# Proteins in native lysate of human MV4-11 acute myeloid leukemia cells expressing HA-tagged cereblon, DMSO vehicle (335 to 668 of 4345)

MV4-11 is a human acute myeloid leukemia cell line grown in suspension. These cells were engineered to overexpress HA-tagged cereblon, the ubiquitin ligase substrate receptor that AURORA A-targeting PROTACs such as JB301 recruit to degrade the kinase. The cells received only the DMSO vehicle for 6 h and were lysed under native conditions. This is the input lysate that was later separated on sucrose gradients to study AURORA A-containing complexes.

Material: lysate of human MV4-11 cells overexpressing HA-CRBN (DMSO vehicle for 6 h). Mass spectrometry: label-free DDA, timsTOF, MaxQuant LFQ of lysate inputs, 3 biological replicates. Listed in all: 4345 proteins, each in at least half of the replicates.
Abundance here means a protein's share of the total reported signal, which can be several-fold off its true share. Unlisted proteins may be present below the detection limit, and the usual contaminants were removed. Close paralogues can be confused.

| rank | gene | protein id | amount (ppm) |
| --- | --- | --- | --- |
| 335 | CDC42 | P60953 | 640 |
| 336 | U2AF2 | P26368 | 640 |
| 337 | ARPC2 | O15144 | 630 |
| 338 | RAC2 | P15153 | 630 |
| 339 | EWSR1 | Q01844 | 630 |
| 340 | PAICS | P22234 | 630 |
| 341 | PPIF | P30405 | 630 |
| 342 | PSMA7 | O14818 | 620 |
| 343 | MYL12A/MYL12B/MYL9 | P19105 | 620 |
| 344 | CAPZA2 | P47755 | 620 |
| 345 | ELAVL1 | Q15717 | 620 |
| 346 | CNBP | P62633 | 610 |
| 347 | ANP32B | Q92688 | 610 |
| 348 | EIF4H | Q15056 | 610 |
| 349 | PDIA4 | P13667 | 610 |
| 350 | FLNA | P21333 | 610 |
| 351 | CLTA | P09496 | 610 |
| 352 | APEX1 | P27695 | 610 |
| 353 | PRKDC | P78527 | 610 |
| 354 | H1-5 | P16401 | 610 |
| 355 | SLIRP | Q9GZT3 | 610 |
| 356 | DHX9 | Q08211 | 610 |
| 357 | ECH1 | Q13011 | 600 |
| 358 | S100A4 | P26447 | 600 |
| 359 | RAB11B | Q15907 | 600 |
| 360 | CDV3 | Q9UKY7 | 590 |
| 361 | ACTN1 | P12814 | 590 |
| 362 | LRPPRC | P42704 | 590 |
| 363 | DNAJC8 | O75937 | 590 |
| 364 | ELOC | Q15369 | 590 |
| 365 | TMPO | P42166 | 590 |
| 366 | EIF4G1 | Q04637 | 580 |
| 367 | COX4I1 | P13073 | 580 |
| 368 | RAB1B | Q9H0U4 | 580 |
| 369 | CYB5B | O43169 | 580 |
| 370 | ARHGAP1 | Q07960 | 580 |
| 371 | UBE2L3 | P68036 | 580 |
| 372 | CNN2 | Q99439 | 580 |
| 373 | SRP9 | P49458 | 580 |
| 374 | S100A11 | P31949 | 580 |
| 375 | MCM4 | P33991 | 580 |
| 376 | COX5B | P10606 | 570 |
| 377 | CYC1 | P08574 | 570 |
| 378 | FASN | P49327 | 570 |
| 379 | EIF3G | O75821 | 570 |
| 380 | EIF4B | P23588 | 570 |
| 381 | ARPC4 | P59998 | 570 |
| 382 | EIF6 | P56537 | 570 |
| 383 | HINT1 | P49773 | 570 |
| 384 | PSMA6 | P60900 | 570 |
| 385 | EIF3I | Q13347 | 570 |
| 386 | ATP1B3 | P54709 | 560 |
| 387 | TARS1 | P26639 | 560 |
| 388 | RHOG | P84095 | 560 |
| 389 | PSME2 | Q9UL46 | 560 |
| 390 | G3BP2 | Q9UN86 | 550 |
| 391 | CSE1L | P55060 | 550 |
| 392 | TFRC | P02786 | 550 |
| 393 | UBE2D3/UBE2D2 | P61077 | 550 |
| 394 | DAZAP1 | Q96EP5 | 550 |
| 395 | HOOK3 | Q86VS8 | 550 |
| 396 | PSMA1 | P25786 | 540 |
| 397 | RPL35 | P42766 | 540 |
| 398 | RTN4 | Q9NQC3 | 540 |
| 399 | PRKCSH | P14314 | 540 |
| 400 | NOLC1 | Q14978 | 540 |
| 401 | ATP5PO | P48047 | 540 |
| 402 | RPS29 | P62273 | 530 |
| 403 | SRP14 | P37108 | 530 |
| 404 | PRDX5 | P30044 | 530 |
| 405 | SLC3A2 | P08195 | 530 |
| 406 | HYOU1 | Q9Y4L1 | 530 |
| 407 | HNRNPH3 | P31942 | 530 |
| 408 | CNDP2 | Q96KP4 | 530 |
| 409 | FKBP3 | Q00688 | 520 |
| 410 | PSMD3 | O43242 | 520 |
| 411 | SH3BGRL | O75368 | 520 |
| 412 | PLIN3 | O60664 | 520 |
| 413 | CYRIB | Q9NUQ9 | 520 |
| 414 | BLTP3A | Q6BDS2 | 520 |
| 415 | MTHFD1 | P11586 | 510 |
| 416 | DARS1 | P14868 | 510 |
| 417 | U2AF1 | Q01081 | 510 |
| 418 | MCM5 | P33992 | 510 |
| 419 | GANAB | Q14697 | 510 |
| 420 | MT-CO2 | P00403 | 510 |
| 421 | TPM2 | P07951 | 510 |
| 422 | MCM3 | P25205 | 510 |
| 423 | RPS23 | P62266 | 510 |
| 424 | TMED10 | P49755 | 500 |
| 425 | CIRBP | Q14011 | 500 |
| 426 | PRPF19 | Q9UMS4 | 500 |
| 427 | MCM6 | Q14566 | 500 |
| 428 | RPL36 | Q9Y3U8 | 500 |
| 429 | RCC2 | Q9P258 | 500 |
| 430 | SNRPB/SNRPN | P14678 | 500 |
| 431 | ANXA2 | P07355 | 490 |
| 432 | PPP2R1A | P30153 | 490 |
| 433 | PSMB2 | P49721 | 490 |
| 434 | TMED9 | Q9BVK6 | 490 |
| 435 | DNAJA1 | P31689 | 490 |
| 436 | ELOB | Q15370 | 490 |
| 437 | SDHA | P31040 | 490 |
| 438 | SGTA | O43765 | 490 |
| 439 | SNRPA | P09012 | 490 |
| 440 | OLA1 | Q9NTK5 | 490 |
| 441 | NUTF2 | P61970 | 480 |
| 442 | PPT1 | P50897 | 480 |
| 443 | FKBP1A | P62942 | 480 |
| 444 | GMFG | O60234 | 480 |
| 445 | ATP5MG | O75964 | 480 |
| 446 | ATIC | P31939 | 480 |
| 447 | ITGAL | P20701 | 480 |
| 448 | RPL29 | P47914 | 480 |
| 449 | COMT | P21964 | 480 |
| 450 | RBM14 | Q96PK6 | 480 |
| 451 | MCM2 | P49736 | 480 |
| 452 | PSMA5 | P28066 | 470 |
| 453 | GSTO1 | P78417 | 470 |
| 454 | SF1 | Q15637 | 470 |
| 455 | FMC1/LUC7L2 | Q96HJ9 | 470 |
| 456 | ACLY | P53396 | 470 |
| 457 | PSME1 | Q06323 | 470 |
| 458 | ALDOC | P09972 | 470 |
| 459 | EIF3C/EIF3CL | Q99613 | 470 |
| 460 | CES1 | P23141 | 470 |
| 461 | VDAC3 | Q9Y277 | 470 |
| 462 | KATNAL2 | Q8IYT4 | 470 |
| 463 | PSMD11 | O00231 | 460 |
| 464 | DDT/DDTL | P30046 | 460 |
| 465 | ACAT2 | Q9BWD1 | 460 |
| 466 | BCL2L2 | Q92843 | 460 |
| 467 | TECR | Q9NZ01 | 460 |
| 468 | RAB2A | P61019 | 460 |
| 469 | EIF3A | Q14152 | 460 |
| 470 | SSBP1 | Q04837 | 460 |
| 471 | DDX39A | O00148 | 460 |
| 472 | UQCRB | P14927 | 460 |
| 473 | CYB5R3 | P00387 | 450 |
| 474 | HLA-B | P01889 | 450 |
| 475 | SNRNP70 | P08621 | 450 |
| 476 | KHDRBS1 | Q07666 | 450 |
| 477 | MCM7 | P33993 | 450 |
| 478 | ATP5PB | P24539 | 450 |
| 479 | TXN | P10599 | 450 |
| 480 | VDAC2 | P45880 | 450 |
| 481 | RAB8A | P61006 | 450 |
| 482 | DDX6 | P26196 | 450 |
| 483 | ARL8B | Q9NVJ2 | 440 |
| 484 | RBBP7 | Q16576 | 440 |
| 485 | HSPA4 | P34932 | 440 |
| 486 | PYGL | P06737 | 440 |
| 487 | MAGOH/MAGOHB | P61326 | 440 |
| 488 | SEPTIN2 | Q15019 | 440 |
| 489 | SSR1 | P43307 | 440 |
| 490 | SF3B1 | O75533 | 440 |
| 491 | RAB5C | P51148 | 440 |
| 492 | DDX21 | Q9NR30 | 440 |
| 493 | HMGB2 | P26583 | 440 |
| 494 | PDCD6 | O75340 | 440 |
| 495 | FARSA | Q9Y285 | 440 |
| 496 | SF3B2 | Q13435 | 430 |
| 497 | HNRNPR | O43390 | 430 |
| 498 | S100A9 | P06702 | 430 |
| 499 | SSR4 | P51571 | 430 |
| 500 | DNM2 | P50570 | 430 |
| 501 | PLEK | P08567 | 430 |
| 502 | COPB1 | P53618 | 430 |
| 503 | TRAP1 | Q12931 | 430 |
| 504 | GLO1 | Q04760 | 420 |
| 505 | SLC7A5 | Q01650 | 420 |
| 506 | MRPL12 | P52815 | 420 |
| 507 | PSMA2 | P25787 | 420 |
| 508 | SPN | P16150 | 420 |
| 509 | EIF3B | P55884 | 420 |
| 510 | IPO5 | O00410 | 420 |
| 511 | PSME3 | P61289 | 410 |
| 512 | RBM8A | Q9Y5S9 | 410 |
| 513 | LSM2 | Q9Y333 | 410 |
| 514 | THRAP3 | Q9Y2W1 | 410 |
| 515 | ARPC5 | O15511 | 410 |
| 516 | DDX3X | O00571 | 410 |
| 517 | RUVBL2 | Q9Y230 | 410 |
| 518 | LMAN2 | Q12907 | 410 |
| 519 | CLNS1A | P54105 | 410 |
| 520 | FEN1 | P39748 | 400 |
| 521 | EIF2S3/EIF2S3B | P41091 | 400 |
| 522 | LARP1 | Q6PKG0 | 400 |
| 523 | EIF4E | P06730 | 400 |
| 524 | NHERF1 | O14745 | 400 |
| 525 | PHGDH | O43175 | 400 |
| 526 | PSMC4 | P43686 | 400 |
| 527 | AIF1 | P55008 | 400 |
| 528 | FDPS | P14324 | 400 |
| 529 | EIF2S1 | P05198 | 400 |
| 530 | UQCRH | P07919 | 400 |
| 531 | PSMA4 | P25789 | 400 |
| 532 | SAFB2 | Q14151 | 400 |
| 533 | PPP1CA | P62136 | 390 |
| 534 | MYL3/MYL1 | P08590 | 390 |
| 535 | CS | O75390 | 390 |
| 536 | HNRNPDL | O14979 | 390 |
| 537 | EIF3F | O00303 | 390 |
| 538 | RCC1 | P18754 | 390 |
| 539 | ESD | P10768 | 390 |
| 540 | CLPP | Q16740 | 390 |
| 541 | MAT2A | P31153 | 390 |
| 542 | PDAP1 | Q13442 | 380 |
| 543 | RAB10 | P61026 | 380 |
| 544 | FH | P07954 | 380 |
| 545 | CAPZB | P47756 | 380 |
| 546 | PPP2CA | P67775 | 380 |
| 547 | ANXA5 | P08758 | 380 |
| 548 | UQCRC2 | P22695 | 380 |
| 549 | TMX1 | Q9H3N1 | 380 |
| 550 | GLUD1/GLUD2 | P00367 | 380 |
| 551 | ZYX | Q15942 | 380 |
| 552 | DLD | P09622 | 380 |
| 553 | MAPRE1 | Q15691 | 380 |
| 554 | SND1 | Q7KZF4 | 370 |
| 555 | NPEPPS | P55786 | 370 |
| 556 | PSMC6 | P62333 | 370 |
| 557 | TMED2 | Q15363 | 370 |
| 558 | XPO1 | O14980 | 370 |
| 559 | EPRS1 | P07814 | 370 |
| 560 | UBAP2L | Q14157 | 370 |
| 561 | LONP1 | P36776 | 370 |
| 562 | PTPA | Q15257 | 370 |
| 563 | ABRACL | Q9P1F3 | 370 |
| 564 | PSMB6 | P28072 | 370 |
| 565 | EEF1A2 | Q05639 | 370 |
| 566 | FERMT3 | Q86UX7 | 370 |
| 567 | LSM3 | P62310 | 370 |
| 568 | IGF2BP1 | Q9NZI8 | 370 |
| 569 | CBX5 | P45973 | 370 |
| 570 | SSR3 | Q9UNL2 | 370 |
| 571 | YWHAH | Q04917 | 370 |
| 572 | DDB1 | Q16531 | 360 |
| 573 | PSMD13 | Q9UNM6 | 360 |
| 574 | FTH1 | P02794 | 360 |
| 575 | BUB3 | O43684 | 360 |
| 576 | PARP1 | P09874 | 360 |
| 577 | EIF3L | Q9Y262 | 360 |
| 578 | ACTL6A | O96019 | 360 |
| 579 | GRB2 | P62993 | 360 |
| 580 | SURF4 | O15260 | 360 |
| 581 | STRAP | Q9Y3F4 | 360 |
| 582 | SNU13 | P55769 | 360 |
| 583 | GART | P22102 | 360 |
| 584 | PPM1G | O15355 | 360 |
| 585 | M6PR | P20645 | 360 |
| 586 | ECHS1 | P30084 | 360 |
| 587 | ETFA | P13804 | 360 |
| 588 | MTDH | Q86UE4 | 350 |
| 589 | CORO1C | Q9ULV4 | 350 |
| 590 | PFKP | Q01813 | 350 |
| 591 | COPE | O14579 | 350 |
| 592 | EZR | P15311 | 350 |
| 593 | CMPK1 | P30085 | 350 |
| 594 | TXNDC5 | Q8NBS9 | 350 |
| 595 | ATP5MF | P56134 | 350 |
| 596 | ARL6IP1 | Q15041 | 350 |
| 597 | PSMC5 | P62195 | 350 |
| 598 | LMNB2 | Q03252 | 350 |
| 599 | CTSC | P53634 | 340 |
| 600 | NUCB2 | P80303 | 340 |
| 601 | EIF3J | O75822 | 340 |
| 602 | COX6B1 | P14854 | 340 |
| 603 | AARS1 | P49588 | 340 |
| 604 | EIF3E | P60228 | 340 |
| 605 | LSM8 | O95777 | 340 |
| 606 | VAMP8 | Q9BV40 | 340 |
| 607 | TXNL1 | O43396 | 340 |
| 608 | EIF3K | Q9UBQ5 | 340 |
| 609 | DHX15 | O43143 | 340 |
| 610 | NARS1 | O43776 | 340 |
| 611 | NUDT21 | O43809 | 340 |
| 612 | SRSF5 | Q13243 | 340 |
| 613 | HDAC1 | Q13547 | 340 |
| 614 | STOM | P27105 | 340 |
| 615 | SRSF6 | Q13247 | 340 |
| 616 | PGLS | O95336 | 340 |
| 617 | PDLIM1 | O00151 | 330 |
| 618 | UBE2I | P63279 | 330 |
| 619 | FBL | P22087 | 330 |
| 620 | RAB14 | P61106 | 330 |
| 621 | SDHB | P21912 | 330 |
| 622 | VASP | P50552 | 330 |
| 623 | UQCRFS1 | P47985 | 330 |
| 624 | ATXN10 | Q9UBB4 | 330 |
| 625 | SERPINH1 | P50454 | 330 |
| 626 | SNX1 | Q13596 | 330 |
| 627 | SARNP | P82979 | 330 |
| 628 | PSPC1 | Q8WXF1 | 330 |
| 629 | COPB2 | P35606 | 330 |
| 630 | PSMC3 | P17980 | 330 |
| 631 | YARS1 | P54577 | 330 |
| 632 | SRSF4 | Q08170 | 320 |
| 633 | RBM39 | Q14498 | 320 |
| 634 | WARS1 | P23381 | 320 |
| 635 | SF3A1 | Q15459 | 320 |
| 636 | CSDE1 | O75534 | 320 |
| 637 | PSMD14 | O00487 | 320 |
| 638 | ATP1A1 | P05023 | 320 |
| 639 | PRKAR1A | P10644 | 320 |
| 640 | RUVBL1 | Q9Y265 | 320 |
| 641 | EIF5 | P55010 | 320 |
| 642 | KARS1 | Q15046 | 320 |
| 643 | AIMP1 | Q12904 | 320 |
| 644 | CCDC124 | Q96CT7 | 320 |
| 645 | PSAT1 | Q9Y617 | 320 |
| 646 | GNAI2 | P04899 | 310 |
| 647 | GOT2 | P00505 | 310 |
| 648 | HLA-DRB1 | P01911 | 310 |
| 649 | CSRP1 | P21291 | 310 |
| 650 | SF3A2 | Q15428 | 310 |
| 651 | RPA2 | P15927 | 310 |
| 652 | RPA3 | P35244 | 310 |
| 653 | RAP1B/RAP1BL | P61224 | 310 |
| 654 | DBI | P07108 | 310 |
| 655 | UQCRC1 | P31930 | 310 |
| 656 | GARS1 | P41250 | 310 |
| 657 | OXCT1 | P55809 | 310 |
| 658 | EIF3D | O15371 | 310 |
| 659 | PSMA3 | P25788 | 310 |
| 660 | PCMT1 | P22061 | 310 |
| 661 | LSM14A | Q8ND56 | 310 |
| 662 | SCAMP3 | O14828 | 310 |
| 663 | SNX2 | O60749 | 310 |
| 664 | RAD23B | P54727 | 310 |
| 665 | RANGAP1 | P46060 | 310 |
| 666 | NSFL1C | Q9UNZ2 | 310 |
| 667 | CAPNS1 | P04632 | 300 |
| 668 | TWF2 | Q6IBS0 | 300 |